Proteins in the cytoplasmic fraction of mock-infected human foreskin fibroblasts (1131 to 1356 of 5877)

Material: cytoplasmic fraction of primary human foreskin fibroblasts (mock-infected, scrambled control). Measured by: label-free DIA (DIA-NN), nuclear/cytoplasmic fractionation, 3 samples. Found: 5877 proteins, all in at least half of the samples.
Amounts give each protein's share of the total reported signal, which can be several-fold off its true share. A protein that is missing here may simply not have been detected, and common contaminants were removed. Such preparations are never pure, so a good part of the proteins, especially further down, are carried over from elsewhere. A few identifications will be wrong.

1131. RAB35	130 ppm
1132. PFDN2	130 ppm
1133. VAV2	130 ppm
1134. UQCRC1	130 ppm
1135. RABL3	130 ppm
1136. COX5B	130 ppm
1137. H1-3	130 ppm
1138. CNN1	130 ppm
1139. FAM114A1	130 ppm
1140. TPM2	130 ppm
1141. SLC7A1	130 ppm
1142. PSME3	130 ppm
1143. KARS1	130 ppm
1144. MAGT1	130 ppm
1145. DAB2	130 ppm
1146. ALDH18A1	120 ppm
1147. PDIA5	120 ppm
1148. NDUFB10	120 ppm
1149. MYO1D	120 ppm
1150. PSMD6	120 ppm
1151. UQCRC2	120 ppm
1152. ATG3	120 ppm
1153. NPTN	120 ppm
1154. RAI14	120 ppm
1155. ISOC1	120 ppm
1156. EDC4	120 ppm
1157. EMP3	120 ppm
1158. SLIRP	120 ppm
1159. CNP	120 ppm
1160. TPP2	120 ppm
1161. LONP1	120 ppm
1162. TOLLIP	120 ppm
1163. SLC25A25	120 ppm
1164. APOE	120 ppm
1165. GPD2	120 ppm
1166. ZMPSTE24	120 ppm
1167. PFKP	120 ppm
1168. GPS1	120 ppm
1169. STT3B	120 ppm
1170. ME1	120 ppm
1171. DDX19A/DDX19B	120 ppm
1172. SEC13	120 ppm
1173. EIF2AK2	120 ppm
1174. NDUFS2	120 ppm
1175. BUB3	120 ppm
1176. UBAP2L	120 ppm
1177. FAHD2A	120 ppm
1178. HSP90AB4P	120 ppm
1179. HNRNPUL2	120 ppm
1180. UBA2	120 ppm
1181. IDH3A	120 ppm
1182. AP1G1	120 ppm
1183. SNX5	120 ppm
1184. YRDC	120 ppm
1185. SCD	120 ppm
1186. SWAP70	120 ppm
1187. CRK	120 ppm
1188. RRAS	120 ppm
1189. SRSF6	120 ppm
1190. ALDH1L1/ALDH1L2	120 ppm
1191. MME	120 ppm
1192. PTGR1	120 ppm
1193. TOM1	120 ppm
1194. MESD	120 ppm
1195. XPNPEP1	120 ppm
1196. DNAJB11	120 ppm
1197. RAB13	120 ppm
1198. CRAT	120 ppm
1199. XRN2	120 ppm
1200. OSTC	120 ppm
1201. PDCD6	120 ppm
1202. ADSS2	120 ppm
1203. CCNA2	120 ppm
1204. GATD3	120 ppm
1205. LETM1	120 ppm
1206. MTDH	120 ppm
1207. HARS1	120 ppm
1208. ABRACL	120 ppm
1209. PRRC1	120 ppm
1210. COPS4	120 ppm
1211. RBM12	120 ppm
1212. CTNND1	120 ppm
1213. ACAA1	120 ppm
1214. ARL2	120 ppm
1215. CDIPT	120 ppm
1216. TRAM1	120 ppm
1217. AKR1C2	120 ppm
1218. DYNLRB1	120 ppm
1219. PLCH1	120 ppm
1220. FTH1	120 ppm
1221. CEPT1	120 ppm
1222. YKT6	120 ppm
1223. PSMC5	120 ppm
1224. SERPINB8	120 ppm
1225. DENR	120 ppm
1226. ARMC9	120 ppm
1227. PTPN11	120 ppm
1228. PSMD5	120 ppm
1229. ISG20L2	120 ppm
1230. AHCYL1/AHCYL2	120 ppm
1231. SEC16A	120 ppm
1232. KLC1	120 ppm
1233. SORD	120 ppm
1234. SRP68	120 ppm
1235. HPRT1	120 ppm
1236. CNPY4	120 ppm
1237. CPOX	120 ppm
1238. STRAP	120 ppm
1239. HNRNPDL	120 ppm
1240. PTPN1	120 ppm
1241. HACD3	120 ppm
1242. NXN	120 ppm
1243. PRPS1	120 ppm
1244. TMED7	120 ppm
1245. RAPH1	120 ppm
1246. TMEM167A	120 ppm
1247. SPTBN2/SPTBN1	120 ppm
1248. ATP5MK	110 ppm
1249. LUZP1	110 ppm
1250. DCTN1	110 ppm
1251. ARPC1A	110 ppm
1252. RFC5	110 ppm
1253. LSM12	110 ppm
1254. NCLN	110 ppm
1255. PAIP1	110 ppm
1256. PSMF1	110 ppm
1257. RIC8A	110 ppm
1258. LIMA1	110 ppm
1259. PTGES2	110 ppm
1260. MAP2K1	110 ppm
1261. UBLCP1	110 ppm
1262. EEF1E1	110 ppm
1263. RPS27L	110 ppm
1264. RDX	110 ppm
1265. SNX17	110 ppm
1266. TMA7	110 ppm
1267. NDUFA13	110 ppm
1268. SNRPB	110 ppm
1269. SUMF1	110 ppm
1270. ECH1	110 ppm
1271. ELAVL1	110 ppm
1272. PLOD2	110 ppm
1273. MVD	110 ppm
1274. LAMC1	110 ppm
1275. PRPS2/PRPS1	110 ppm
1276. MICAL1	110 ppm
1277. DRG1	110 ppm
1278. SEL1L	110 ppm
1279. PTBP2	110 ppm
1280. AMDHD2	110 ppm
1281. DCTN4	110 ppm
1282. SSRP1	110 ppm
1283. DPP3	110 ppm
1284. UFL1	110 ppm
1285. PBDC1	110 ppm
1286. CUL4B	110 ppm
1287. STX12	110 ppm
1288. SCAMP3	110 ppm
1289. ACO1	110 ppm
1290. GLRX	110 ppm
1291. DNAJC13	110 ppm
1292. CNTNAP4	110 ppm
1293. TECR	110 ppm
1294. FLII	110 ppm
1295. CYFIP1	110 ppm
1296. GET4	110 ppm
1297. ATXN2L	110 ppm
1298. CSNK1A1	110 ppm
1299. FANCI	110 ppm
1300. MFSD10	110 ppm
1301. MYO1B	110 ppm
1302. RCC2	110 ppm
1303. RSL1D1	110 ppm
1304. EIF2A	110 ppm
1305. EGFR	110 ppm
1306. CD9	110 ppm
1307. CISD2	110 ppm
1308. DDX39A/DDX39B	110 ppm
1309. MLEC	110 ppm
1310. OXSR1	110 ppm
1311. C1orf198	110 ppm
1312. CTSZ	110 ppm
1313. PCNP	110 ppm
1314. BAG3	110 ppm
1315. KYAT3	110 ppm
1316. GOLT1B	110 ppm
1317. ACOT1	110 ppm
1318. NASP	110 ppm
1319. TSG101	110 ppm
1320. LMF2	110 ppm
1321. NECAP2	110 ppm
1322. RBM45	110 ppm, found in 2 of 3
1323. COX5A	110 ppm
1324. ACOT9	110 ppm
1325. TBC1D15	110 ppm
1326. DTD1	110 ppm
1327. MANF	110 ppm
1328. SUCLG2	110 ppm
1329. PPP1R18	110 ppm
1330. STARD3	110 ppm
1331. CASP3	110 ppm
1332. PGM1	110 ppm
1333. AGK	110 ppm
1334. HNRNPUL1	110 ppm
1335. NCKAP1	110 ppm
1336. NDUFA9	110 ppm
1337. AP1B1	110 ppm
1338. MAT2B	110 ppm
1339. STOM	110 ppm
1340. IRGQ	110 ppm
1341. EFHD2	110 ppm
1342. TRIP6	100 ppm
1343. PPP1R7	100 ppm
1344. EIF1AY/EIF1AX	100 ppm
1345. XPO1	100 ppm
1346. NDUFS8	100 ppm
1347. PRKACA/PRKACB	100 ppm
1348. DTYMK	100 ppm
1349. TTC1	100 ppm
1350. FIS1	100 ppm
1351. PUF60	100 ppm
1352. RIPK1	100 ppm
1353. TGFBI	100 ppm
1354. SLC7A5	100 ppm
1355. C1QBP	100 ppm
1356. ATP5F1D	100 ppm